== Mouse lens proteome from birth to postnatal day 30 in wild-type mice (rows 1–308 of 617) ==

Whole lenses of one-month-old wild-type C57BL/6J mice were compared with lenses taken one day after birth. During this period the lens enlarges and its fiber cells mature. In doing so they lose nuclei, mitochondria and other organelles and accumulate specific crystallins.

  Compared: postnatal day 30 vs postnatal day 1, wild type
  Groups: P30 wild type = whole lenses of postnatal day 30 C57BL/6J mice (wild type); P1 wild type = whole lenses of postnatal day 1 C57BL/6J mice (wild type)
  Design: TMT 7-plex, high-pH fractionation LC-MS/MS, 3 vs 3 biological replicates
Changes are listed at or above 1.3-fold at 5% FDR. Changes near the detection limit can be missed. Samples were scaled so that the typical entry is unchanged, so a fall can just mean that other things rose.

Of 3165 proteins tested, 316 were higher and 301 lower in “P30 wild type” than in “P1 wild type”.

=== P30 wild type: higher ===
gene	protein_name	fold_change	replicates_agreeing
Crybb2	Beta-crystallin B2	61-fold	3/3
Crygs	Gamma-crystallin S	15-fold	3/3
Lgsn	Lengsin	15-fold	3/3
Hspb1	Heat shock protein beta-1	13-fold	3/3
Fabp5	Fatty acid-binding protein 5	10-fold	3/3
S100a6	Protein S100-A6	8.2-fold	3/3
Cryab	Alpha-crystallin B chain	7.9-fold	3/3
Nbea	Neurobeachin	6.3-fold	3/3
Iqsec1	IQ motif and SEC7 domain-containing protein 1	5.7-fold	3/3
Grifin	Grifin	5.5-fold	3/3
Crygc	Gamma-crystallin C	4.7-fold	3/3
Clic5	Chloride intracellular channel protein 5	4.6-fold	3/3
Lgals3	Galectin-3	4.5-fold	3/3
Gclc	Glutamate--cysteine ligase catalytic subunit	4.1-fold	3/3
Crygb/Crygc	Gamma-crystallin B	3.9-fold	3/3
Acad11	Acyl-CoA dehydrogenase family member 11	3.7-fold	3/3
Crygd	Gamma-crystallin D	3.6-fold	3/3
Necap2	Adaptin ear-binding coat-associated protein 2	3.6-fold	2/2
S100a10	Protein S100-A10	3.6-fold	3/3
Sike1	Suppressor of IKBKE 1	3.5-fold	2/2
Anxa3/Cul5	Annexin A3	3.4-fold	3/3
Gripap1	GRIP1-associated protein 1	3.4-fold	2/2
Dbi	Acyl-CoA-binding protein	3.3-fold	3/3
Ass1	Argininosuccinate synthase	3.1-fold	3/3
Gstm2	Glutathione S-transferase Mu 2	3.1-fold	3/3
Gpd1/Gpd1l	Glycerol-3-phosphate dehydrogenase [NAD(+)], cytoplasmic	3-fold	3/3
S100a4	Protein S100-A4	3-fold	3/3
Cryba2	Beta-crystallin A2	3-fold	3/3
Fbxo3	F-box only protein 3	3-fold	3/3
Pyroxd1	Pyridine nucleotide-disulfide oxidoreductase domain-containing protein 1	2.8-fold	2/2
Aldh3a1	Aldehyde dehydrogenase, dimeric NADP-preferring	2.8-fold	2/2
Stard10	START domain-containing protein 10	2.8-fold	3/3
Efhd2	EF-hand domain-containing protein D2	2.8-fold	3/3
Uchl1	Ubiquitin carboxyl-terminal hydrolase isozyme L1	2.7-fold	3/3
Ndrg1	Protein NDRG1	2.7-fold	3/3
Crabp2	Cellular retinoic acid-binding protein 2	2.7-fold	2/2
Csrp1	Cysteine and glycine-rich protein 1	2.7-fold	3/3
Cryba4	Beta-crystallin A4	2.6-fold	3/3
Pacsin3	Protein kinase C and casein kinase II substrate protein 3	2.5-fold	3/3
Prdx5	Peroxiredoxin-5, mitochondrial	2.5-fold	3/3
Anxa1	Annexin A1	2.4-fold	3/3
Lgals1	Galectin-1	2.4-fold	3/3
Aldoc/Aldoa	Fructose-bisphosphate aldolase C	2.4-fold	3/3
Kctd12	BTB/POZ domain-containing protein KCTD12	2.4-fold	3/3
Arg1	Arginase-1	2.4-fold	2/2
Nme3	Nucleoside diphosphate kinase 3	2.4-fold	3/3
Pygl/Pygm/Pygb	Glycogen phosphorylase, liver form	2.3-fold	3/3
Prmt3	Protein arginine N-methyltransferase 3	2.3-fold	3/3
Anxa4	Annexin A4	2.3-fold	3/3
Hmox1	Heme oxygenase 1	2.3-fold	3/3
Ndufb8	NADH dehydrogenase [ubiquinone] 1 beta subcomplex subunit 8, mitochondrial	2.3-fold	2/2
Inf2	Inverted formin-2	2.3-fold	3/3
Hspb6	Heat shock protein beta-6	2.3-fold	2/2
Rbp1	Retinol-binding protein 1	2.3-fold	3/3
Abhd12	Lysophosphatidylserine lipase ABHD12	2.2-fold	2/2
Ndufa11	NADH dehydrogenase [ubiquinone] 1 alpha subcomplex subunit 11	2.2-fold	3/3
Dsp	Desmoplakin	2.2-fold	2/2
Cryaa	Alpha-crystallin A chain	2.2-fold	3/3
Gpd1l	Glycerol-3-phosphate dehydrogenase 1-like protein	2.2-fold	3/3
Cltb	Clathrin light chain B	2.2-fold	3/3
Ppl	Periplakin	2.2-fold	3/3
Pdlim1	PDZ and LIM domain protein 1	2.1-fold	3/3
Bag3	BAG family molecular chaperone regulator 3	2.1-fold	2/2
Pgam2	Phosphoglycerate mutase 2	2.1-fold	3/3
Rbm22	Pre-mRNA-splicing factor RBM22	2.1-fold	2/2
Hbb-y	Hemoglobin subunit epsilon-Y2	2.1-fold	3/3
Dis3	Exosome complex exonuclease RRP44	2.1-fold	2/2
Sf3b5	Splicing factor 3B subunit 5	2.1-fold	3/3
Ftl1	Ferritin light chain 1	2.1-fold	2/2
Anxa2	Annexin A2	2.1-fold	3/3
Birc7	Baculoviral IAP repeat-containing protein 7	2-fold	3/3
Fnbp1l	Formin-binding protein 1-like	2-fold	2/2
Cryba1	Beta-crystallin A1	2-fold	3/3
Faim	Fas apoptotic inhibitory molecule 1	2-fold	2/2
Cdh1	Cadherin-1	2-fold	3/3
Cemip2	Cell surface hyaluronidase	2-fold	2/2
Tmed1	Transmembrane emp24 domain-containing protein 1	2-fold	2/2
Eno3	Beta-enolase	2-fold	3/3
Erich5	Glutamate-rich protein 5	2-fold	3/3
Bfsp2	Phakinin	2-fold	3/3
Mocs2	Molybdopterin synthase catalytic subunit	2-fold	3/3
Gstm1	Glutathione S-transferase Mu 1	2-fold	3/3
Hdhd3	Haloacid dehalogenase-like hydrolase domain-containing protein 3	2-fold	3/3
Cryge/Cryga/Crygf/…	Gamma-crystallin E	2-fold	3/3
Arfgap3/Arfgap2	ADP-ribosylation factor GTPase-activating protein 3	1.9-fold	3/3
Ago2	Protein argonaute-2	1.9-fold	2/2
Anks1a	Ankyrin repeat and SAM domain-containing protein 1A	1.9-fold	2/2
Sin3b	Paired amphipathic helix protein Sin3b	1.9-fold	2/2
Bid	BH3-interacting domain death agonist	1.9-fold	3/3
Dad1	Dolichyl-diphosphooligosaccharide--protein glycosyltransferase subunit DAD1	1.9-fold	3/3
Atp2b1	Plasma membrane calcium-transporting ATPase 1	1.9-fold	3/3
Acyp2	Acylphosphatase-2	1.9-fold	3/3
Rragc	Ras-related GTP-binding protein C	1.9-fold	3/3
Sec14l1	SEC14-like protein 1	1.9-fold	3/3
Ctnna2	Catenin alpha-2	1.9-fold	3/3
Clcc1	Chloride channel CLIC-like protein 1	1.9-fold	3/3
Brd4/Brd2/Brd3	Bromodomain-containing protein 4	1.9-fold	2/2
Macroh2a2	Core histone macro-H2A.2	1.9-fold	2/2
Paics	Bifunctional phosphoribosylaminoimidazole carboxylase/phosphoribosylaminoimidazole succinocarboxamide synthetase	1.9-fold	3/3
Ephx2	Bifunctional epoxide hydrolase 2	1.9-fold	3/3
Prxl2b	Prostamide/prostaglandin F synthase	1.8-fold	3/3
Park7	Parkinson disease protein 7 homolog	1.8-fold	3/3
Hbb-bh1/Hbb-y	Hemoglobin subunit beta-H1	1.8-fold	3/3
Ptpra	Receptor-type tyrosine-protein phosphatase alpha	1.8-fold	3/3
Ca2	Carbonic anhydrase 2	1.8-fold	3/3
Tst	Thiosulfate sulfurtransferase	1.8-fold	3/3
Nup88	Nuclear pore complex protein Nup88	1.8-fold	2/2
Cd44	CD44 antigen	1.8-fold	3/3
Pygb	Glycogen phosphorylase, brain form	1.8-fold	3/3
Nt5c	5'(3')-deoxyribonucleotidase, cytosolic type	1.8-fold	3/3
Tiprl	TIP41-like protein	1.8-fold	3/3
Dnajc9	DnaJ homolog subfamily C member 9	1.8-fold	3/3
Atp1b1	Sodium/potassium-transporting ATPase subunit beta-1	1.8-fold	2/2
Glul	Glutamine synthetase	1.8-fold	2/2
Sord	Sorbitol dehydrogenase	1.8-fold	3/3
Clpp	ATP-dependent Clp protease proteolytic subunit, mitochondrial	1.8-fold	3/3
Lmnb2	Lamin-B2	1.8-fold	3/3
Rbm8a	RNA-binding protein 8A	1.8-fold	3/3
Gpc6	Glypican-6	1.8-fold	3/3
Cnrip1	CB1 cannabinoid receptor-interacting protein 1	1.8-fold	3/3
Nudt4	Diphosphoinositol polyphosphate phosphohydrolase 2	1.8-fold	2/2
Flnc	Filamin-C	1.8-fold	3/3
Serpinb6	Serpin B6	1.8-fold	3/3
Tacc2	Transforming acidic coiled-coil-containing protein 2	1.8-fold	3/3
Dnase2b	Deoxyribonuclease-2-beta	1.7-fold	2/2
Mip	Lens fiber major intrinsic protein	1.7-fold	3/3
Prorsd1	Prolyl-tRNA synthetase associated domain-containing protein 1	1.7-fold	2/2
Pklr	Pyruvate kinase PKLR	1.7-fold	3/3
Bfsp1	Filensin	1.7-fold	3/3
S100a11	Protein S100-A11	1.7-fold	3/3
Cstf1	Cleavage stimulation factor subunit 1	1.7-fold	3/3
Pura	Transcriptional activator protein Pur-alpha	1.7-fold	3/3
Eif2b4	Translation initiation factor eIF2B subunit delta	1.7-fold	3/3
Lactb2	Endoribonuclease LACTB2	1.7-fold	2/2
Ube2o	(E3-independent) E2 ubiquitin-conjugating enzyme UBE2O	1.7-fold	3/3
Tmem223	Transmembrane protein 223	1.7-fold	2/2
Eif2b2	Translation initiation factor eIF2B subunit beta	1.7-fold	3/3
Spta1	Spectrin alpha chain, erythrocytic 1	1.7-fold	3/3
Zw10	Centromere/kinetochore protein zw10 homolog	1.7-fold	3/3
Basp1	Brain acid soluble protein 1	1.7-fold	3/3
Bpgm	Bisphosphoglycerate mutase	1.7-fold	3/3
Scrn3	Secernin-3	1.7-fold	3/3
Ppp1cb	Serine/threonine-protein phosphatase PP1-beta catalytic subunit	1.7-fold	3/3
Nol3	Nucleolar protein 3	1.7-fold	3/3
H2az1	Histone H2A.Z	1.7-fold	3/3
Smc4	Structural maintenance of chromosomes protein 4	1.7-fold	3/3
Sqstm1	Sequestosome-1	1.7-fold	3/3
Capn1	Calpain-1 catalytic subunit	1.7-fold	3/3
Usp19	Ubiquitin carboxyl-terminal hydrolase 19	1.7-fold	3/3
Rabep1	Rab GTPase-binding effector protein 1	1.7-fold	3/3
Eno2	Gamma-enolase	1.7-fold	3/3
Gyg1	Glycogenin-1	1.7-fold	3/3
Rap2b	Ras-related protein Rap-2b	1.7-fold	3/3
Crocc	Rootletin	1.7-fold	3/3

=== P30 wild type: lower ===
gene	description	fold_change	replicates_agreeing
H1-4/H1-2/H1-3	Histone H1.4	3.4-fold	3/3
Capn3	Calpain-3	3.2-fold	3/3
H1-3	Histone H1.3	3.1-fold	3/3
H1-2/H1-3	Histone H1.2	2.9-fold	3/3
H1-5	Histone H1.5	2.8-fold	3/3
Caprin2	Caprin-2	2.8-fold	3/3
Gja8	Gap junction alpha-8 protein	2.7-fold	3/3
Ptma	Prothymosin alpha	2.6-fold	3/3
Tpp1	Tripeptidyl-peptidase 1	2.6-fold	3/3
Calr	Calreticulin	2.5-fold	3/3
Atp5if1	ATPase inhibitor, mitochondrial	2.4-fold	3/3
Nap1l1/Nap1l4	Nucleosome assembly protein 1-like 1	2.4-fold	3/3
Ctsl	Procathepsin L	2.4-fold	2/2
Celf1	CUGBP Elav-like family member 1	2.4-fold	3/3
Mdk	Midkine	2.4-fold	3/3
Atp5f1e	ATP synthase F(1) complex subunit epsilon, mitochondrial	2.3-fold	3/3
St13	Hsc70-interacting protein	2.3-fold	3/3
Hnrnpa2b1/Hnrnpa1/Hnrnpa0/…	Heterogeneous nuclear ribonucleoproteins A2/B1	2.3-fold	3/3
Ncl	Nucleolin	2.2-fold	3/3
Cycs	Cytochrome c, somatic	2.2-fold	3/3
Hmgn2	Non-histone chromosomal protein HMG-17	2.2-fold	3/3
Dkk3	Dickkopf-related protein 3	2.2-fold	3/3
Atp5mj	ATP synthase F(0) complex subunit j, mitochondrial	2.1-fold	2/2
Pdia6	Protein disulfide-isomerase A6	2.1-fold	3/3
Pdia3	Protein disulfide-isomerase A3	2.1-fold	3/3
Slc2a1	Solute carrier family 2, facilitated glucose transporter member 1	2.1-fold	3/3
Celf2/Celf1	CUGBP Elav-like family member 2	2.1-fold	3/3
Map1a/Map1b	Microtubule-associated protein 1A	2.1-fold	2/2
Cdc26	Anaphase-promoting complex subunit CDC26	2.1-fold	3/3
Hmga1	High mobility group protein HMG-I/HMG-Y	2-fold	3/3
Atp5f1a	ATP synthase F(1) complex subunit alpha, mitochondrial	2-fold	3/3
Hadh	Hydroxyacyl-coenzyme A dehydrogenase, mitochondrial	2-fold	3/3
Rps21	Small ribosomal subunit protein eS21	2-fold	3/3
Fam136a	Protein FAM136A	2-fold	3/3
Atp5me	ATP synthase F(0) complex subunit e, mitochondrial	2-fold	3/3
Npm1	Nucleophosmin	2-fold	3/3
Ndufab1	Acyl carrier protein, mitochondrial	2-fold	2/2
Rps19	Small ribosomal subunit protein eS19	2-fold	3/3
Hmgb1	High mobility group protein B1	2-fold	3/3
Canx	Calnexin	2-fold	3/3
Rps15	Small ribosomal subunit protein uS19	2-fold	3/3
Hsp90b1	Endoplasmin	2-fold	3/3
Rps29	Small ribosomal subunit protein uS14	2-fold	3/3
H1-1	Histone H1.1	1.9-fold	3/3
Cdv3	Protein CDV3	1.9-fold	3/3
Mydgf	Myeloid-derived growth factor	1.9-fold	3/3
Rps28	Small ribosomal subunit protein eS28	1.9-fold	3/3
Tmsb4x	Thymosin beta-4	1.9-fold	3/3
Hmga2	High mobility group protein HMGI-C	1.9-fold	3/3
Paip2	Polyadenylate-binding protein-interacting protein 2	1.9-fold	3/3
H1-0	Histone H1.0	1.9-fold	3/3
Sccpdh	Saccharopine dehydrogenase-like oxidoreductase	1.9-fold	3/3
Atp5f1b	ATP synthase F(1) complex catalytic subunit beta, mitochondrial	1.9-fold	3/3
Txndc5	Thioredoxin domain-containing protein 5	1.9-fold	3/3
Btf3	Transcription factor BTF3	1.9-fold	3/3
Set	Protein SET	1.8-fold	3/3
Manf	Mesencephalic astrocyte-derived neurotrophic factor	1.8-fold	3/3
Ctsd	Cathepsin D	1.8-fold	3/3
Prkcsh	Glucosidase 2 subunit beta	1.8-fold	3/3
Pon2	Serum paraoxonase/arylesterase 2	1.8-fold	3/3
Atp5pf	ATP synthase peripheral stalk subunit F6, mitochondrial	1.8-fold	3/3
Cox6c	Cytochrome c oxidase subunit 6C	1.8-fold	3/3
Ptges3	Prostaglandin E synthase 3	1.8-fold	3/3
Mcfd2	Multiple coagulation factor deficiency protein 2 homolog	1.8-fold	3/3
Fis1	Mitochondrial fission 1 protein	1.8-fold	3/3
Eef1b	Elongation factor 1-beta	1.8-fold	3/3
Tf	Serotransferrin	1.7-fold	3/3
Tdrd7	Tudor domain-containing protein 7	1.7-fold	3/3
Hnrnpu	Heterogeneous nuclear ribonucleoprotein U	1.7-fold	3/3
Eif5a	Eukaryotic translation initiation factor 5A-1	1.7-fold	3/3
Sypl1	Synaptophysin-like protein 1	1.7-fold	2/2
Slc3a2	Amino acid transporter heavy chain SLC3A2	1.7-fold	3/3
Hspd1	60 kDa heat shock protein, mitochondrial	1.7-fold	3/3
Septin9	Septin-9	1.7-fold	3/3
Tnrc6b	Trinucleotide repeat-containing gene 6B protein	1.7-fold	3/3
Scamp4	Secretory carrier-associated membrane protein 4	1.7-fold	3/3
Rplp2	Large ribosomal subunit protein P2	1.7-fold	3/3
Rcn1	Reticulocalbin-1	1.7-fold	3/3
Txnrd2/Txnrd1	Thioredoxin reductase 2, mitochondrial	1.7-fold	3/3
Ssr2	Translocon-associated protein subunit beta	1.7-fold	3/3
Fus	RNA-binding protein FUS	1.7-fold	3/3
Hnrnpk	Heterogeneous nuclear ribonucleoprotein K	1.7-fold	3/3
Cyc1	Cytochrome c1, heme protein, mitochondrial	1.7-fold	3/3
Rps18	Small ribosomal subunit protein uS13	1.7-fold	3/3
Rps13	Small ribosomal subunit protein uS15	1.7-fold	3/3
Uqcrb	Cytochrome b-c1 complex subunit 7	1.7-fold	3/3
Bcap31	B-cell receptor-associated protein 31	1.7-fold	3/3
Rplp1	Large ribosomal subunit protein P1	1.7-fold	3/3
Rps12	Small ribosomal subunit protein eS12	1.7-fold	3/3
Vapa	Vesicle-associated membrane protein-associated protein A	1.7-fold	3/3
Eef1a1	Elongation factor 1-alpha 1	1.7-fold	3/3
Mdh2	Malate dehydrogenase, mitochondrial	1.7-fold	3/3
Ak2	Adenylate kinase 2, mitochondrial	1.7-fold	3/3
Hopx	Homeodomain-only protein	1.7-fold	3/3
Ewsr1	RNA-binding protein EWS	1.7-fold	3/3
Spcs2	Signal peptidase complex subunit 2	1.7-fold	3/3
Fau	Ubiquitin-like FUBI-ribosomal protein eS30 fusion protein	1.6-fold	3/3
Pla2g7	Platelet-activating factor acetylhydrolase	1.6-fold	3/3
Hmgn3	High mobility group nucleosome-binding domain-containing protein 3	1.6-fold	3/3
Igf2r	Cation-independent mannose-6-phosphate receptor	1.6-fold	3/3
C1qbp	Complement component 1 Q subcomponent-binding protein, mitochondrial	1.6-fold	3/3
Mtarc2	Mitochondrial amidoxime reducing component 2	1.6-fold	3/3
Pigs	GPI-anchor transamidase component PIGS	1.6-fold	3/3
Rps20	Small ribosomal subunit protein uS10	1.6-fold	3/3
Erp29	Endoplasmic reticulum resident protein 29	1.6-fold	3/3
P4hb	Protein disulfide-isomerase	1.6-fold	3/3
Ttc4	Tetratricopeptide repeat protein 4	1.6-fold	3/3
Eef1g	Elongation factor 1-gamma	1.6-fold	3/3
Chmp1b1	Charged multivesicular body protein 1B1	1.6-fold	3/3
Decr1	2,4-dienoyl-CoA reductase [(3E)-enoyl-CoA-producing], mitochondrial	1.6-fold	3/3
Tmx1	Thioredoxin-related transmembrane protein 1	1.6-fold	3/3
Dnaja1	DnaJ homolog subfamily A member 1	1.6-fold	3/3
Slc25a5	ADP/ATP translocase 2	1.6-fold	3/3
Creld2	Protein disulfide isomerase Creld2	1.6-fold	3/3
Rps10	Small ribosomal subunit protein eS10	1.6-fold	3/3
Hm13	Signal peptide peptidase	1.6-fold	3/3
Scpep1	Retinoid-inducible serine carboxypeptidase	1.6-fold	3/3
Got2	Aspartate aminotransferase, mitochondrial	1.6-fold	3/3
Nmt2/Nmt1	Glycylpeptide N-tetradecanoyltransferase 2	1.6-fold	3/3
Ctsb	Cathepsin B	1.6-fold	3/3
Kng1	Kininogen-1	1.6-fold	3/3
Mix23	Protein MIX23	1.6-fold	2/2
Eef1d	Elongation factor 1-delta	1.6-fold	3/3
Slc25a11	Mitochondrial 2-oxoglutarate/malate carrier protein	1.6-fold	3/3
Ndufs5	NADH dehydrogenase [ubiquinone] iron-sulfur protein 5	1.6-fold	3/3
Nenf	Neudesin	1.6-fold	3/3
Aarsd1	Alanyl-tRNA editing protein Aarsd1	1.6-fold	3/3
Hypk	Huntingtin-interacting protein K	1.6-fold	3/3
Tma7/Rpl38/Exog/…	Translation machinery-associated protein 7	1.6-fold	3/3
Snrpb2/Snrpa	U2 small nuclear ribonucleoprotein B''	1.6-fold	3/3
Snx3	Sorting nexin-3	1.6-fold	3/3
Rpl14	Large ribosomal subunit protein eL14	1.5-fold	3/3
Eif1/Eif1b	Eukaryotic translation initiation factor 1	1.5-fold	3/3
Snx12/Snx3	Sorting nexin-12	1.5-fold	3/3
Ezr	Ezrin	1.5-fold	3/3
Tmx4	Thioredoxin-related transmembrane protein 4	1.5-fold	3/3
Rpl28	Large ribosomal subunit protein eL28	1.5-fold	3/3
Slc25a4/Slc25a5	ADP/ATP translocase 1	1.5-fold	3/3
Hnrnpa3	Heterogeneous nuclear ribonucleoprotein A3	1.5-fold	3/3
Aprt	Adenine phosphoribosyltransferase	1.5-fold	3/3
Cadm1	Cell adhesion molecule 1	1.5-fold	3/3
Nedd4	E3 ubiquitin-protein ligase NEDD4	1.5-fold	3/3
Afp	Alpha-fetoprotein	1.5-fold	3/3
Atp5pd	ATP synthase peripheral stalk subunit d, mitochondrial	1.5-fold	3/3
Sdhb	Succinate dehydrogenase [ubiquinone] iron-sulfur subunit, mitochondrial	1.5-fold	3/3
Rpl32	Large ribosomal subunit protein eL32	1.5-fold	3/3
Tmed4	Transmembrane emp24 domain-containing protein 4	1.5-fold	3/3
Tnfaip8	Tumor necrosis factor alpha-induced protein 8	1.5-fold	3/3
Rpl11	Large ribosomal subunit protein uL5	1.5-fold	3/3
Ppp1r14b	Protein phosphatase 1 regulatory subunit 14B	1.5-fold	3/3
Tmx2	Thioredoxin-related transmembrane protein 2	1.5-fold	3/3
Tomm20	Mitochondrial import receptor subunit TOM20 homolog	1.5-fold	3/3
Rpl37a	Large ribosomal subunit protein eL43	1.5-fold	3/3
Rpl21	Large ribosomal subunit protein eL21	1.5-fold	3/3

Beta-crystallin B2 shows the largest rise, followed by gamma-crystallin S, lengsin and Hspb1. Linker histone H1 variants, cytochrome c and several ATP synthase subunits decrease, consistent with organelle degradation in maturing fiber cells. Proteins of the endoplasmic reticulum and nucleolus, such as calreticulin, Pdia3, Pdia6 and nucleolin, also decline.